Title: Rbis – Ribosomal biogenesis factor in Mus musculus

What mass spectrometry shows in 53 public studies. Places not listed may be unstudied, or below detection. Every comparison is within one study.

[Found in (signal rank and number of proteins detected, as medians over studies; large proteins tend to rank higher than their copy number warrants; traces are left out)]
- immortalized macrophages | no. 1300 of 4900 (1 study)
- spinal cord stem cell cultures | no. 1800 of 7700 (1 study)
- Ba/F3 cells | no. 2900 of 5700 (1 study)
- bone marrow inflammatory monocytes | no. 3200 of 6700 (1 study)
- embryonic stem cells | no. 3000 of 5600 (13 studies, middle half 2800 to 3500)
- embryonic fibroblasts | no. 3200 of 6200 (4 studies, 160 to 5500)
- small cell lung cancer cells | no. 3200 of 5700 (1 study)
- pancreatic cancer organoids | no. 3200 of 5100 (1 study)
- J774A.1 cells | no. 3500 of 5900 (1 study)
- RAW264.7 cells | no. 3700 of 6200 (1 study)
- CD4+ T cells | no. 3800 of 6200 (2 studies, 2900 to 4600)
- liver | no. 3800 of 6100 (2 studies, 3600 to 4000)
- blood progenitor cells | no. 4500 of 8300 (1 study)
- pluripotent stem cells | no. 4200 of 7000 (1 study)
- BV-2 cells | no. 4400 of 7100 (2 studies, 3600 to 5300)
- spermatogonia | no. 4000 of 5900 (2 studies, 3200 to 4900)
- microglia | no. 4400 of 7000 (1 study)
- posterior presomitic mesoderm | no. 4600 of 7400 (1 study)
- Th17 cells | no. 4200 of 6000 (1 study)
- Neuro-2a cells | no. 4800 of 7200 (2 studies, 4800 to 4900)
- ML-1 cells | no. 4700 of 7000 (1 study)
- CD8+ T cells | no. 4800 of 6900 (2 studies, 4600 to 4900)
- anterior presomitic mesoderm | no. 5000 of 7500 (1 study)
- hepatoma cells | no. 5700 of 8600 (1 study)

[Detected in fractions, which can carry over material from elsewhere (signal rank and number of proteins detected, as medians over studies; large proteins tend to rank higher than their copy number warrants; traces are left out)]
- embryonic stem cells, nucleus | no. 1700 of 6700 (1 study)

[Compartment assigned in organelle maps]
- cytoplasm | liver

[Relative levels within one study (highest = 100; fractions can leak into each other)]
- fractions of neural stem cells: cytosol 100, whole 70, nucleus 43

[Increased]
- activated vs naive [primary B cells from mouse lymph nodes]: 4.5× (n=3)
- LPS and IL-4 (24 h) vs naive [CD19+ B cells sorted from lymph nodes of adult C57BL/6 mice]: 3.1× (n=3)
- anti-CD40 (40 h) vs naive [B cells purified from lymph nodes of adult C57BL/6 mice]: 1.9× (n=3)
- anti-CD40 + IL-4 (40 h) vs naive [B cells purified from lymph nodes of adult C57BL/6 mice]: 5.3× (n=3)
- anti-IgM (40 h) vs naive [B cells purified from lymph nodes of adult C57BL/6 mice]: 3.3× (n=3)
- anti-IgM + anti-CD40 (40 h) vs naive [B cells purified from lymph nodes of adult C57BL/6 mice]: 5.2× (n=3); this study has 2 more such comparisons
- CD3/CD28 activation for 24 h vs non-stimulated, empty vector [primary CD4+ T cells from mice transduced with an empty vector]: 2.9× (n=4)
- CD3/CD28 activation for 48 h vs non-stimulated, empty vector [primary CD4+ T cells from mice transduced with an empty vector]: 3.4× (n=4)
- CD3/CD28 stimulation for 48 h vs not stimulated, Foxk1 knockout [CD8+ T cells from wild-type mice]: 4.9× (n=4)
- day 3 vs day 0 of reprogramming, CYLD-deficient [mouse embryonic fibroblasts and early iPSC colonies during reprogramming with Yamanaka factors]: 1.6× (n=3)
- 6 h of epiblast-like cell induction vs untreated [mouse embryonic stem cells (E14TG2a) differentiated towards epiblast-like cells]: 1.8× (n=4)
- 48 h of epiblast-like cell induction vs untreated [mouse embryonic stem cells (E14TG2a) differentiated towards epiblast-like cells]: 1.6× (n=4)
- 72 h of epiblast-like cell induction vs untreated [mouse embryonic stem cells (E14TG2a) differentiated towards epiblast-like cells]: 1.8× (n=4)
- valinomycin vs vehicle [mouse NIH-3T3 fibroblasts]: quantified only in Valinomycin (n=3)
- early diplotene vs late pachytene spermatocytes [sorted male germ cells from mouse testis]: 1.8× (n=3)

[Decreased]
- MYCi361 vs untreated, both activated [primary B cells from mouse lymph nodes]: 1.6× (n=3)
- methyl beta-cyclodextrin (24 h) vs vehicle [membrane fraction of bone marrow cells from INR leukemic mice cultured ex vivo]: 1.9× (n=3)
- cycloheximide vs none, during 4.5 h anti-CD3 restimulation, Usp30 knockout [in vitro activated cytotoxic T lymphocytes from mouse, maintained in IL-2]: 35× (n=4)
- 200 nM halofuginone (5 h) vs untreated, in eIF2α S/S cells [mouse embryonic fibroblasts with wild-type eIF2α (S/S)]: 2.6× (n=2)
- 200 nM halofuginone (5 h) vs untreated, in eIF2α A/A cells [mouse embryonic fibroblasts with non-phosphorylatable eIF2α (S51A, A/A)]: 1.9× (n=2)
- CHIR99021 only (PD0325901 withdrawn) for 3 days vs 2iL [mouse E14Tg2a embryonic stem cells]: quantified only in 2iL control (n=3)
- 24 h 2D culture of primary hepatocytes vs whole liver [primary hepatocytes isolated from liver of adult male C57BL/6NTac mice and 2D-cultured vs liver of adult male C57BL/6NTac mice]: 2.2× (n=8)
- round spermatids vs late diplotene spermatocytes [sorted male germ cells from mouse testis]: 2.9× (n=3)
- retinoic acid (36 h) vs untreated [in vitro cultured undifferentiated spermatogonia from mouse testis]: 1.4× (n=3)
- fluvastatin pre-treatment vs none, both LPS + IL-4 in cholesterol-free medium [splenic B cells from adult C57BL/6J mice]: 1.7× (n=4)

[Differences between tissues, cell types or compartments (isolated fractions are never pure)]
- nucleus vs whole cell input [mouse neural stem cells]: 1.6× lower (n=4)
- nucleus vs cytosol [mouse neural stem cells]: 2.4× lower (n=4)